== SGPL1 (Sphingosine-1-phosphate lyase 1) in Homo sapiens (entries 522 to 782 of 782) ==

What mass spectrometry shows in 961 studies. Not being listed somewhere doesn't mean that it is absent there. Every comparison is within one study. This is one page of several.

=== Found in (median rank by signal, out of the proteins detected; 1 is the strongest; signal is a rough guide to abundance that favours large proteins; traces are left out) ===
* lung endothelial cells  #4600 of 8500 (1 study)
* JeKo-1 cells  #3700 of 5500 (1 study)
* Merkel cell carcinoma xenograft tumor (Homo sapiens with Mus musculus)  #5200 of 11000 (1 study)
* K029A cells  #4000 of 6300 (1 study)
* mobilized peripheral blood CD34+ cells  #4600 of 8300 (1 study)
* LM3 cells  #3700 of 5300 (1 study)
* memory T cells  #3800 of 5500 (1 study)
* MEG-01 cells  #4400 of 7300 (2 studies, 3700 to 5000)
* cardiac endothelial cells  #4700 of 8400 (1 study)
* left ventricle  #4200 of 6700 (2 studies, 3800 to 4600)
* MFM223 and MDA-MB-231 cells  #4300 of 6900 (1 study)
* 1BR3-hTERT cells  #4400 of 7400 (1 study)
* brain endothelial cells  #4800 of 8500 (1 study)
* A375R cells  #3900 of 5600 (1 study)
* H460 cells  #4200 of 6500 (1 study)
* hippocampal graft (Homo sapiens with Mus musculus)  #4500 of 7600 (1 study)
* BJ-5ta cells  #4200 of 6400 (1 study)
* iPSC-derived retinal pigment epithelium  #4600 of 7600 (1 study)
* aortic endothelial cells  #4900 of 8600 (1 study)
* SIG-M5 cells  #4000 of 5800 (1 study)
* WM239A cells  #4500 of 7200 (1 study)
* JJN-3 cells  #5000 of 8400 (1 study)
* RC-K8 cells  #4800 of 7800 (1 study)
* endothelial colony forming cells  #5000 of 8300 (1 study)
* NCI-H929 cells  #5200 of 8500 (1 study)
* lymphoma cell lines  #5500 of 9100 (1 study)
* OPM-2 cells  #5300 of 8100 (1 study)
* MD55A3 cells  #5300 of 7700 (1 study)
* LP-1 cells  #5600 of 8100 (1 study)

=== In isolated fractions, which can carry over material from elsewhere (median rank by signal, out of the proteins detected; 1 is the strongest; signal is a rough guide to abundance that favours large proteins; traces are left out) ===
* HEK293T cells, REEP5-positive ER membrane vesicles  #88 of 3700 (1 study)
* HEK293T cells, SEC61b-positive ER membrane vesicles  #62 of 1700 (1 study)
* Caco-2 cells, membranes  #110 of 2600 (1 study)
* A549 cells, early endosomes (Homo sapiens with Influenza A virus)  #300 of 7400 (1 study)
* lung adenocarcinoma cell lines, membranes  #170 of 2200 (1 study)
* SK-BR-3 cells, membranes  #230 of 2500 (1 study)
* PC-3 cells, membranes  #360 of 4600 (1 study)
* NGP cells, plasma membrane  #400 of 5500 (1 study)
* A549 cells, late endosomes (Homo sapiens with Influenza A virus)  #470 of 7200 (1 study)
* HEK293T cells, microsomes  #550 of 6400 (1 study)
* glioblastoma cells, mitochondria-associated membranes  #610 of 7500 (1 study)
* PNT2 cells, membranes  #390 of 3000 (1 study)
* fetal cortex cerebroids, insoluble extracellular matrix fraction  #370 of 2500 (1 study)
* IMR-5 cells, plasma membrane  #610 of 4500 (1 study)
* IMR-90 cells, insoluble fraction  #830 of 7300 (1 study)
* rhabdomyosarcoma cells, membranes  #710 of 4500 (1 study)
* SK-N-BE(2)-C cells, plasma membrane  #770 of 4900 (1 study)
* liver, microsomes  #700 of 3800 (1 study)
* NBL-S cells, plasma membrane  #820 of 4800 (1 study)
* myoblasts, membranes  #650 of 3000 (1 study)
* NB-EBC1 cells, plasma membrane  #890 of 5000 (1 study)
* Kelly cells, plasma membrane  #730 of 3400 (1 study)
* HCT116 cells, mitochondria  #660 of 2700 (1 study)
* HCT116 cells, nucleus  #770 of 3700 (2 studies, 750 to 800)
* metastatic melanoma tissue, extracellular vesicles  #1100 of 6000 (1 study)
* kidney organoids, cellular fraction  #870 of 4100 (1 study)
* SH-SY5Y cells, plasma membrane  #930 of 4600 (1 study)
* HCT116 cells, membranes  #760 of 3100 (2 studies, 410 to 1100)
* neuroblastoma xenograft, plasma membrane  #950 of 4400 (1 study)
* fibroblasts, organelles (Homo sapiens with Murine respirovirus)  #1200 of 6700 (1 study)
* fibroblasts, nucleus (Homo sapiens with Murine respirovirus)  #1200 of 6600 (1 study)
* 16HBE14o- cells, microvesicles  #920 of 3800 (1 study)
* MRC-5 cells, membranes  #810 of 2800 (1 study)
* fibroblasts, organelles  #1300 of 6700 (1 study)
* Huh7 cells, nucleus  #1000 of 4200 (1 study)
* iPSC-derived cortical neurons, insoluble fraction  #900 of 3200 (1 study)
* HEK293F cells, microsomes  #1000 of 3500 (1 study)
* fibroblasts, nucleus  #1400 of 6600 (1 study)
* NLF cells, plasma membrane  #1200 of 4300 (1 study)
* RPE1 cells, chromatin  #1300 of 4600 (1 study)
* HEK293 cells, mitochondria  #1600 of 6900 (3 studies, 1000 to 2100)
* spinal cord, synaptoneurosomes  #1600 of 5500 (1 study)

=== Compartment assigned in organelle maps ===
* endoplasmic reticulum  Flp-In 293 cells, MRC-5 cells, fibroblasts, HFFF2 cells, U2OS cells, HEK293 cells, SGBS adipocytes, iNeurons, CFBE41o- cells, A549 cells

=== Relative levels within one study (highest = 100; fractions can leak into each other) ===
* hCMEC/D3 cells crude membranes 100, hCMEC/D3 cells plasma membrane 85, HBMEC/ciB cells crude membranes 36, HBMEC/ciB cells plasma membrane 25
* HCC1187 cells 100, MCF7 cells 84, SK-BR-3 cells 81, BT-549 cells 79, down to HCC1937 cells 53
* SUM185PE cells 100, HCC2157 cells 89, BT-549 cells 38, MDA-MB-453 cells 34, down to HCC1937 cells 21
* hepatocytes 100, Kupffer cells 97, hepatic stellate cells 31, liver sinusoidal endothelial cells 8
* HT-29 cells 100, induced pluripotent stem cells 73, RKO cells 53
* RPMI-7951 cells 100, SH-4 cells 73, SK-MEL-3 cells 68, G-361 cells 61, down to A375 cells 35
* TALL-104 cells 100, CCRF-HSB-2 cells 83, SUP-B15 cells 67, Kasumi-10 cells 61, down to NALL-1 cells 31
* iPSC-derived endothelial cells 100, induced pluripotent stem cells 86, HUVEC 16
* fractions of trophectoderm stem cells: nanovesicles 100, whole 22
* U2OS cells 100, RPE1 cells 77, HCT116 cells 73, HEK293T cells 41
* SNU-182 cells 100, HepG2 cells 99, HuH-6 cells 61, PH5CH hepatocytes 55, down to Hep3B cells 22
* MCF7 cells 100, NCI-H2030 cells 72, LPS141 cells 56, NCI-H1975 cells 49, down to K562 cells 21
* HPAC cells 100, PANC-1 cells 19, Panc 10.05 cells 19, AsPC-1 cells 17, down to SW1990 cells 10
* GAMG cells 100, HepG2 cells 98, U2OS cells 93, A549 cells 75, down to K562 cells 9
* SNU-182 cells 100, HepG2 cells 99, Huh-6 cells 61, PH5CH cells 55, down to Hep3B cells 22
* NBL-S cells 100, SH-SY5Y cells 68, NLF cells 45
* astrocytes 100, GIN28 cells 60, GIN8 cells 35, GIN31 cells 21
* astrocytes membranes 100, GIN28 cells membranes 55, GIN8 cells membranes 48, GIN31 cells membranes 32
* NIH:OVCAR-3 cells 100, KURAMOCHI cells 80, OVSAHO cells 68, CaOV3 cells 61, down to ES-2 cells 21
* fractions of HEK293T cells: REEP5-positive ER membrane vesicles 100, microsomes 11, whole 4
* fractions of HEK293T cells: SEC61b-positive ER membrane vesicles 100, microsomes 18, whole 6
* fractions of MDA-MB-231 cells: blebbisomes 100, large extracellular vesicles 52, motile vesicles 51, small extracellular vesicles 20

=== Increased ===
* LPS (24 h) vs untreated, in differentiated polarized monolayers of human ARPE-19 cells: 1.3× (n=3)
* osteogenic induction for 14 days vs growth medium (day 0), mock control cells, in human ASC/TERT1 adipose-derived mesenchymal stem cells carrying an empty vector: 1.6× (n=3)
* triple-negative breast tumor vs matched adjacent non-tumor tissue, in surgically resected breast tissue from patients with triple-negative breast cancer: 1.5× (n=9)
* colorectal adenocarcinoma vs matched benign colonic mucosa, in colorectal adenocarcinoma tissue of colorectal cancer patients vs colonic mucosa of colorectal cancer patients: 1.7× (n=15)
* Torin plus ATR inhibitor vs Torin alone, in cultured human cells (FamC set): 1.4× (n=4)
* toxic epidermal necrolysis vs healthy skin, in pan-cytokeratin-positive keratinocytes laser-microdissected from FFPE skin biopsies of people: 1.6× (n=5)
* neoplastic parenchyma vs histologically healthy acinar parenchyma, in microdissected parenchymal regions of pancreas from pancreatic ductal adenocarcinoma patients: 1.7× (n=9)
* invasive carcinoma vs FOXJ1-negative epithelium, in laser-microdissected epithelial cells from human fallopian tube lesions and high-grade serous carcinoma: 1.7× (n=6)
* TGFB1 (10 ng/mL, 48 h) vs untreated, in human HCCLM3 hepatocellular carcinoma cells: 1.8× (n=3)
* MRPS27 knockout vs wild type, in human HEK293 cells: 2.1× (n=4)
* MRPS31 knockout vs wild type, in human HEK293 cells: 1.7× (n=4)
* ATP5F1B knockout vs wild type, in human HEK293 cells: 1.6× (n=3)
* chronic heat stress 39 °C for 4 days vs 37 °C, wild type, in human HEK293T cells: 1.5× (n=3)
* day 12 of hepatogenic differentiation vs day 0 undifferentiated, in human induced pluripotent stem cells undergoing hepatogenic differentiation: 1.6× (n=4)
* CD44 siRNA knockdown vs control, in human Hs578T breast cancer cells: 1.3× (n=3)
* PHD2 and GSTP1 double knockout vs control, in human HT29 colorectal cancer cells: 1.6× (n=3)
* serum starvation (0.01% FBS, 1 day) vs complete medium, in proliferative early-passage human IMR90 lung fibroblasts: 1.5× (n=3)
* ATG12 knockout vs wild type, in human H9 embryonic stem cell-derived induced neurons at day 20 of differentiation: 1.5× (n=4)
* iPSC 201B7 vs parental dermal fibroblasts, in human induced pluripotent stem cells 201B7 vs human dermal fibroblasts HDF1388 in culture: 3.2× (n=3)
* IL-4 (48 h) vs untreated, in macrophages differentiated from human induced pluripotent stem cells: 1.7× (n=3)
* day 7 of neuronal differentiation vs undifferentiated iPSCs, in human KOLF2.1J iPSCs differentiated into neurons in culture: 1.7× (n=5)
* day 5 vs day 0 of doxycycline-induced NGN3 differentiation, in human NGN3-inducible iPSC-derived neurons (NGN3m line) differentiated in culture: 2.2× (n=3)
* day 4 of differentiation vs day 0 iPSCs, in human Ff-I01 iPSCs differentiated into hepatocyte-like cells in 2D culture: 3.5× (n=2)
* day 7 of differentiation vs day 0 iPSCs, in human Ff-I01 iPSCs differentiated into hepatocyte-like cells in 2D culture: 5.5× (n=3)
* day 9 of differentiation vs day 0 iPSCs, in human Ff-I01 iPSCs differentiated into hepatocyte-like cells in 2D culture: 4.9× (n=3)
* day 11 of differentiation vs day 0 iPSCs, in human Ff-I01 iPSCs differentiated into hepatocyte-like cells in 2D culture: 4.6× (n=3); this study has 3 more such comparisons
* activation for 18 h vs unstimulated, in human Jurkat T cells: 1.5× (n=3)
* PMA vs untreated, in SNORD127-inactivated cells, in human K562 cells with SNORD127 gene inactivated: 1.6× (n=3)
* LIN28A shRNA knockdown vs scrambled shRNA, in human imatinib-resistant ImR K562 cells transduced with shRNA: 1.7× (n=3)
* apalutamide-resistant vs parental, in human LNCaP prostate cancer cells grown as 3D organoids in matrix: quantified only in Apalutamide-resistant 3D (n=4)
* compound T (48 h) vs DMSO, in human LNCaP cells: 1.7× (n=3)
* day 15 of differentiation vs day 0, wild type, in human LUHMES cells differentiated towards neurons in culture: 2.7× (n=3)
* lung tumor vs normal tumor-adjacent tissue, in lung tissue of non-small cell lung cancer patients: 1.6× (n=25)
* M1 macrophages vs monocytes, in monocyte-derived myeloid cells from healthy human blood donors vs monocytes from healthy human blood donors: 3.2× (n=3)
* M2 macrophages vs monocytes, in monocyte-derived myeloid cells from healthy human blood donors vs monocytes from healthy human blood donors: 3.9× (n=3)
* TGF-β1 (10 days) vs untreated, in human MCF10A cells: 1.5× (n=2)
* palbociclib (7 days) vs DMSO, in serum-containing medium, in human MDA-MB-231 breast cancer cells: 1.5× (n=2)
* palbociclib (7 days) vs DMSO, serum-free medium for the last 24 h, in human MDA-MB-231 breast cancer cells: 1.3× (n=3)
* JPH203 vs untreated, in human MIA PaCa-2 pancreatic cancer cells: 1.4× (n=3)
* 100 nM crenolanib vs DMSO control, in human MOLM-14 acute myeloid leukemia cells: 1.3× (n=3)
* M2a (M-CSF, then IL-4 and IL-13) vs M1 (GM-CSF, then LPS and IFN-γ), in primary human monocyte-derived macrophages differentiated in vitro from blood CD14+ monocytes: 3.9× (n=4)
* M2c (M-CSF, then IL-10) vs M1 (GM-CSF, then LPS and IFN-γ), in primary human monocyte-derived macrophages differentiated in vitro from blood CD14+ monocytes: 4.1× (n=4)
* acinar cell carcinoma vs normal, in formalin-fixed paraffin-embedded pancreas tissue from people: 2.8× (n=9)
* pancreatoblastoma vs normal, in formalin-fixed paraffin-embedded pancreas tissue from people: 3.2× (n=9)
* 500 nM brequinar (7 days) vs DMSO, in human PaTu-8902 pancreatic cancer cells: 1.9× (n=3)
* 5 uM brequinar (7 days) vs DMSO, in human PaTu-8902 pancreatic cancer cells: 1.9× (n=3)
* long-term zinc treatment vs untreated, in human PC-3 prostate cancer cells: 1.8× (n=3)
* PC3 prostate cancer cells vs benign RWPE-1 cells, both in MEM, in human PC3 prostate cancer cells vs human RWPE-1 benign prostate epithelial cells: 1.7× (n=3)
* compound T (48 h) vs DMSO, in human PC3 cells: 1.8× (n=3)
* doxycycline-induced EWSR1-FLI1 knockdown vs untreated, in human RD-ES Ewing sarcoma cells with doxycycline-inducible EWSR1-FLI1 shRNA: 1.6× (n=3)
* day 3 vs day 0 of neuronal induction, 2D culture, in human ReNcell neural stem cells differentiated into neurons: 1.6× (n=2)
* day 8 vs day 0 of neuronal induction, 2D culture, in human ReNcell neural stem cells differentiated into neurons: 1.7× (n=2)
* day 18 vs day 0 of neuronal induction, 2D culture, in human ReNcell neural stem cells differentiated into neurons: 1.9× (n=2)
* day 3 vs day 0 of neuronal induction, 3D culture, in human ReNcell neural stem cells differentiated into neurons: 1.3× (n=2); this study has 2 more such comparisons
* palbociclib 6 days vs 2 days, in human RPE1 cells arrested in G1 with palbociclib: 1.6× (n=3)
* differentiated vs undifferentiated, wild type, in human SH-SY5Y neuroblastoma cells: 2× (n=3)
* FT671 vs DMSO, undifferentiated, in human SH-SY5Y neuroblastoma cells: 1.8× (n=3)
* retinoic acid in 10% FBS for 6 days vs undifferentiated, in human SH-SY5Y neuroblastoma cells: 4× (n=3)
* retinoic acid then retinoic acid plus TPA in 10% FBS for 6 days vs undifferentiated, in human SH-SY5Y neuroblastoma cells: 2.6× (n=3)
* retinoic acid in 3% FBS for 6 days vs undifferentiated, in human SH-SY5Y neuroblastoma cells: 3.2× (n=3)
* differentiation for 10 days vs undifferentiated, wild type, in human SH-SY5Y neuroblastoma cells: 2.8× (n=3)
* EZH2 inhibitor vs DMSO, in human SU-DHL-6 diffuse large B cell lymphoma cells: 1.5× (n=4)
* DOT1L inhibitor plus EZH2 inhibitor vs DMSO, in human SU-DHL-6 diffuse large B cell lymphoma cells: 1.5× (n=4)
* oxaliplatin vs untreated, both with scramble siRNA, in human SW620 colorectal cancer cells: 2.1× (n=3)
* oxaliplatin vs untreated, both with OGT knockdown, in human SW620 colorectal cancer cells: 2.2× (n=3)
* SW620 vs SW480 cells, in human SW620 colorectal adenocarcinoma cells vs human SW480 colorectal adenocarcinoma cells: 1.9× (n=3)
* PMA-differentiated M0 macrophages vs undifferentiated THP-1 monocytes, in PMA-differentiated human THP-1 macrophages vs human THP-1 cells: 4.8× (n=3)
* prostratin vs untreated, in human U1 promonocytic cells latently infected with HIV-1: 1.3× (n=3)
* DON vs untreated, in human U1 promonocytic cells latently infected with HIV-1: 1.4× (n=3)
* DON plus prostratin vs untreated, in human U1 promonocytic cells latently infected with HIV-1: 1.4× (n=3)

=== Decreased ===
* 22Rv1 prostate cancer cells vs benign RWPE-1 cells, both in MEM, in human 22Rv1 prostate cancer cells vs human RWPE-1 benign prostate epithelial cells: 1.6× (n=3)
* dBET6-resistant vs parental, in human A1847 ovarian cancer cells: 2.3× (n=4)
* thalidomide-degrader-resistant vs parental, in human A1847 ovarian cancer cells: 2.6× (n=4)
* EBV infection (4 days) vs uninfected, in primary B cells isolated from human peripheral blood and cultured: 1.5× (n=3)
* EBV infection (7 days) vs uninfected, in primary B cells isolated from human peripheral blood and cultured: 1.6× (n=3)
* EBV infection (14 days) vs uninfected, in primary B cells isolated from human peripheral blood and cultured: 1.8× (n=3)
* EBV infection (28 days) vs uninfected, in primary B cells isolated from human peripheral blood and cultured: 1.8× (n=3)
* 3D culture vs 2D culture, in human C3A hepatocellular carcinoma cells: 1.6× (n=3)
* Torin vs DMSO, in cultured human cells (FamC set): 1.3× (n=4)
* Barrett's esophagus vs normal esophagus, in esophageal biopsies from humans: 1.6× (n=5)
* miR-195-5p mimic vs negative control mimic, in human HCT116 colorectal cancer cells: 2.9× (n=3)
* E326K GCase overexpression vs empty vector, in human Flp-In T-REx HEK293 cells inducibly expressing V5-FLAG-tagged GCase or empty vector: 1.3× (n=2)
* miR-940 overexpression vs control pre-miR transfection, in human HT-1080 fibrosarcoma cells: 1.7× (n=4)
* 25 µM mitragynine (24 h) vs DMSO vehicle, in human HT-29 colorectal adenocarcinoma cells: 1.9× (n=5)
* 50 µM mitragynine (24 h) vs DMSO vehicle, in human HT-29 colorectal adenocarcinoma cells: 1.8× (n=5)
* DMAG-17 (3 days) vs untreated, in proliferative early-passage human IMR90 lung fibroblasts: 1.7× (n=3)
* day 40 neurons vs undifferentiated iPSCs, in human iPSC-derived NGN2-induced glial-free excitatory neurons (igNeurons) differentiated from iPSCs: 1.9× (n=3)
* day 28 of neuronal differentiation vs undifferentiated iPSCs, in human KOLF2.1J iPSCs differentiated into neurons in culture: 1.5× (n=5)
* chronic BRAF-inhibitor resistant vs parental, both DMSO-treated, in human K029A melanoma cells: 3.5× (n=3)
* imatinib-resistant ImR vs parental K562, both drug-free, in human K562 chronic myeloid leukemia cells and their imatinib-resistant derivative ImR: 1.5× (n=4)
* MDA-MB-231 triple-negative breast cancer cells vs non-tumorigenic MCF-10A cells, in human MDA-MB-231 breast cancer cells vs human MCF-10A breast epithelial cells: 3.1× (n=9)
* wild-type CXCR4 overexpression vs control, in human MDA-MB-231 breast cancer cells: 2× (n=3)
* interferon gamma (M1 polarisation) vs M-CSF-only control, in surface proteins of human monocyte-derived macrophages differentiated in culture from CD14+ blood monocytes: 1.8× (n=2)
* M1 polarization (LPS + IFN-gamma) vs M2 polarization (IL-4 + IL-13), in in vitro polarized macrophages derived from blood monocytes of healthy donors: 3.9× (n=3)
* CAF-induced MDSC vs immature dendritic cells, in monocyte-derived myeloid cells from healthy human blood donors: 3.4× (n=3)
* day 10 vs day 1 of differentiation, with IGF1, in primary human myotubes differentiated in culture from skeletal muscle myoblasts in serum-free medium: 1.6× (n=4)
* cisplatin-induced drug-resistant cells vs parental, in single human PC3 prostate cancer cells: 2.1× (n=72)
* PIK3R2 siRNA vs nonspecific siRNA, in human SKOV3 ovarian cancer cells: 1.6× (n=3)
* periprosthetic joint infection vs non-infectious arthroplasty failure, in sonicate fluid from arthroplasty components removed at revision surgery from people: 2.1× (n=24)

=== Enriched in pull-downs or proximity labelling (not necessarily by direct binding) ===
* HA-ATL2 pull-down vs HA tag alone, dengue virus 2 infected, in anti-HA pull-downs from human A549 cells constitutively expressing HA-tagged proteins: quantified only in ATL2 DV (n=4)
* HA-SARS-CoV ORF9b pull-down vs control pull-down, in anti-HA pull-downs from human A549 cells expressing HA-tagged viral proteins: 2.3× (n=4)
* calnexin-HA pull-down vs untagged-cell pull-down, mock-infected, in anti-HA pull-downs of ER-enriched post-mitochondrial fractions from human A549 cells: 13× (n=6)
* PHB2-BirA*-Flag pull-down vs BirA*-Flag alone, in streptavidin pull-downs from human cultured cells expressing BirA*-Flag fusions: 3.4× (n=3)
* LNA phosphorothioate SSO pull-down vs beads alone, in streptavidin bead pull-downs from lysates of differentiated human KM571 muscle cells: quantified only in LNA SSO (n=3)
* 2'MOE phosphorothioate SSO pull-down vs beads alone, in streptavidin bead pull-downs from lysates of differentiated human KM571 muscle cells: quantified only in 2'MOE SSO (n=3)
* tcDNA phosphorothioate SSO pull-down vs beads alone, in streptavidin bead pull-downs from lysates of differentiated human KM571 muscle cells: quantified only in tcDNA SSO (n=3)
* tcDNA TSB-C1 pull-down vs beads alone, in streptavidin bead pull-downs from lysates of differentiated human KM571 muscle cells: quantified only in tcDNA TSB-C1 (n=3)
* tcDNA TSB-T3 pull-down vs beads alone, in streptavidin bead pull-downs from lysates of differentiated human KM571 muscle cells: quantified only in tcDNA TSB-T3 (n=3)
* x-alk-IAA probe with UV vs DMSO vehicle, in neutravidin pull-downs of clicked probe-labeled proteins from human epithelial cancer cells: 3.6× (n=4)
* x-alk-IAA probe with UV vs without UV, in neutravidin pull-downs of clicked probe-labeled proteins from human epithelial cancer cells: 5.8× (n=4)
* x-alk-TA probe with UV vs without UV, in neutravidin pull-downs of clicked probe-labeled proteins from human epithelial cancer cells: 5.2× (n=4)
* GRA35-HA pull-down vs untagged control pull-down, in anti-HA pull-downs from human foreskin fibroblasts infected with Toxoplasma gondii: 2.6× (n=4)
* FLAG-MAPK1 pull-down vs empty vector pull-down, in anti-FLAG pull-downs from human HCT116 colon cancer cells: 2.3× (n=6)
* One-STrEP-LGP2 pull-down vs One-STrEP-Cherry pull-down, in Strep-tag pull-downs from human HEK293 cells: quantified only in LGP2 bait (n=3)
* G74V FUBI-eS30-StHA pull-down vs HASt-GFP pull-down, in StrepTactin pull-downs from human HEK293 Flp-In T-REx cells: quantified only in G74V mutant (n=3)
* KAT6A wild-type pull-down vs GFP alone, in anti-FLAG pull-downs from human HEK293 cells stably expressing FLAG-HA-tagged proteins: quantified only in KAT6A wild-type (n=2)
* KAT6A WH1 KQ-AA mutant pull-down vs GFP alone, in anti-FLAG pull-downs from human HEK293 cells stably expressing FLAG-HA-tagged proteins: quantified only in KAT6A WH1 mutant (n=3)
* FAM134C homodimer pull-down vs Venus fragments alone, in anti-GFP pull-downs from human HEK293T cells transiently expressing split-Venus fragments: quantified only in FAM134C homodimer (n=3)
* FAM134B BiCAP pull-down vs control vector pull-down, in anti-GFP BiCAP pull-downs from human HEK293T cells co-expressing V1 and V2 constructs: 2.9× (n=3)
* MCP-MLLx3-HSF1 pull-down vs unfused MCP pull-down, in anti-FLAG pull-downs from human HEK293T cells expressing dCas9 and a CXCR4-targeting gRNA: quantified only in MLLx3-HSF1 (n=4)
* MCP-VIRF2-ICP4-11-MLLx3 pull-down vs unfused MCP pull-down, in anti-FLAG pull-downs from human HEK293T cells expressing dCas9 and a CXCR4-targeting gRNA: quantified only in VIRF2-ICP4-MLLx3 (n=4)
* VPS72 antibody IP vs GFP antibody IP, in native mononucleosome chromatin immunoprecipitates from human HEK293T cells: quantified only in VPS72 IP (n=2)
* PRICKLE3 miniTurboID vs miniTurboID alone, in streptavidin pull-downs of biotinylated proteins from human HEK293 T-REx cells expressing miniTurboID-V5: 3.3× (n=5)
* FLAG-BAD pull-down vs empty vector pull-down, in anti-FLAG pull-downs from human HKE3 colon cancer cells: 3.5× (n=6)
* FLAG-MAPK1 pull-down vs empty vector pull-down, in anti-FLAG pull-downs from human HKE3 colon cancer cells: 2× (n=6)
* GFP-TSPN6 pull-down vs GFP alone, in anti-GFP pull-downs from human MCF-7 cells overexpressing GFP-tagged proteins vs anti-GFP pull-downs from human MCF-7 cells overexpressing GFP: 7.9× (n=4)
* GFP-PRICKLE1 pull-down vs GFP alone, in anti-GFP pull-downs from human MDA-MB-231 breast cancer cells stably expressing GFP or GFP-PRICKLE1: quantified only in GFP-PRICKLE1 (n=2)
* TMEM9B-AS1 RNA pull-down vs negative control RNA pull-down, in RNA pull-downs from differentiated primary human skeletal muscle myotubes: quantified only in TMEM9B-AS1 RNA (n=3)
* StcE E447D pull-down vs unenriched lysate, in StcE E447D mucin pull-downs from human OVCAR-3 ovarian cancer cell lysate vs human OVCAR-3 ovarian cancer cell lysate: 11× (n=3)
* V5-CT45 pull-down vs V5 alone, in anti-V5 pull-downs from human OVCAR5 ovarian cancer cells: 2.3× (n=3)
* probe 1 vs Navtemadlin alone without probe, in streptavidin-enriched proteins from human SJSA-1 cells photo-crosslinked with clickable probes: quantified only in Probe 1 (n=4)
* probe 2 vs Navtemadlin alone without probe, in streptavidin-enriched proteins from human SJSA-1 cells photo-crosslinked with clickable probes: quantified only in Probe 2 (n=4)
* OB-b3 probe (1 µM) vs null probe (20 µM), in biotin-azide Neutravidin pull-downs of photo-crosslinked probe-labelled proteins from human SJSA-1 cells: quantified only in OB-b3 probe (n=4)
* OP-1 probe (10 µM) vs null probe (20 µM), in biotin-azide Neutravidin pull-downs of photo-crosslinked probe-labelled proteins from human SJSA-1 cells: quantified only in OP-1 probe (n=4)
* PP-2 probe (5 µM) vs null probe (20 µM), in biotin-azide Neutravidin pull-downs of photo-crosslinked probe-labelled proteins from human SJSA-1 cells: quantified only in PP-2 probe (n=4)
* OB-b3 probe vs parent compound OB-b alone, in streptavidin-type (NeutrAvidin) enrichment of probe-labelled proteins from human SJSA-1 cells: quantified only in probe (n=4)
* probe PP-2 vs parent compound without probe, in biotin-neutravidin enrichments of photo-crosslinked, clicked proteins from human SJSA-1 osteosarcoma cells: quantified only in probe (n=4)
* HA-NPHP4 wild-type pull-down vs HA-GFP alone, in anti-HA pull-downs from human SK-N-BE2 neuroblastoma cells expressing HA-tagged proteins: 2.1× (n=4)
* HA-NPHP4 S862N pull-down vs HA-GFP alone, in anti-HA pull-downs from human SK-N-BE2 neuroblastoma cells expressing HA-tagged proteins: 2.6× (n=4)
* poly(I:C) vs poly(C), in nucleic acid affinity pull-downs from lysates of human THP-1 cells: 6.1× (n=4)
* NS4A BioID vs negative control, in BioID proximity-labelled proteins from human T-REx HEK293 cells: 14× (n=4)
* FLAG-MRG15 wild type pull-down vs empty vector, no UV, in anti-FLAG pull-downs from human U2OS cells overexpressing N-terminally FLAG-tagged constructs: 18× (n=2)

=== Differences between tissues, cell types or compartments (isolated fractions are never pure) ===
* late vs early endosomes, infected without amphotericin B, in Homo sapiens A549 cells: 1.5× lower (n=3)
* immune-enriched vs tumor-enriched cellular neighborhood, in archival FFPE triple-negative breast cancer tissue, laser-microdissected cellular neighborhoods: 11× higher (n=4)
* membrane/organelle fraction vs cytosol, resting cells, in Homo sapiens CD4+ T cells: 4.7× higher (n=3)
* isolated cerebral vessels vs bulk cortical tissue, in cortical brain tissue of healthy adult humans: 8.7× higher (n=4)
* cultured fibroblasts vs cultured keratinocytes, in Homo sapiens: 7.5× lower (n=5)
* embryonic stem cells vs foreskin fibroblasts, in Homo sapiens: quantified only in hESCs (n=3)
* HBMEC/ciB vs hCMEC/D3 plasma membrane, in Homo sapiens plasma membrane: 3.2× lower (n=3)
* immortalized HCMEC/D3 cells vs primary HBMVEC, in Homo sapiens: 2.5× higher (n=3)
* nuclear fraction vs cytoplasmic fraction, in Homo sapiens HEK293F cells: 3.7× lower (n=4)
* microsomes vs cell lysate, in human HEK293T cells expressing cleavable epitope-tagged REEP5: 2.6× higher (n=3)
* microsomes vs cell lysate, in human HEK293T cells expressing cleavable epitope-tagged SEC61b: 2.7× higher (n=3)
* hepatic stellate cells vs hepatocytes, in Homo sapiens: 3.1× lower (n=3)
* HepG2 cells vs PH5CH hepatocytes, in Homo sapiens: 1.8× higher (n=3)
* HT-29 cells vs iPSCs, in Homo sapiens: 1.4× higher (n=3)
* HUVECs vs iPSCs, in Homo sapiens: 4.3× lower (n=3)
* liver sinusoidal endothelial cells vs hepatocytes, in Homo sapiens: 11× lower (n=3)
* MCF-7 vs HEK293 cells, in Homo sapiens: 2.1× higher (n=3)
* MoVes vs small EVs, in extracellular vesicles from human MDA-MB-231 breast cancer cells: 2.7× higher (n=3)
* nucleus vs cytosol, in human neural stem cells: 1.8× higher (n=4)
* RKO cells vs iPSCs, in Homo sapiens: 1.4× lower (n=3)
* SCC-25 cells vs HSC-6 cells, in Homo sapiens: 4.3× higher (n=3)
* fibroblast-like synoviocytes vs mesenchymal stromal cells, in Homo sapiens: 4× lower (n=5)

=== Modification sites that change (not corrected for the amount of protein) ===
* K425 acetylation (O95470): catalytically inactive HDAC3 transgene vs wild type, in human HAP1 cells: 2.8× higher (n=3)
* Y550 phosphorylation (O95470): 10% serum (10 min) vs untreated, in human HepG2 cells: 17× lower (n=4)
* Y550 phosphorylation (O95470): GLP-1 (100 nM) vs buffer with 10 mM glucose, in human pancreatic islets from an organ donor: 7.4× lower (n=4)